# 12,13-Epoxy-9-hydroperoxy-10-octadecenoic acid

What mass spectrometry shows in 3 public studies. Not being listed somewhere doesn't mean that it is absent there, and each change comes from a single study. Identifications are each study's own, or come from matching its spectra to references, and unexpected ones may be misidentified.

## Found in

- larva (Danio rerio)  1 study
- fibroblasts (Homo sapiens)  1 study
- skeletal muscle (Mus musculus)  1 study
- soft tissue sarcoma (Mus musculus)  1 study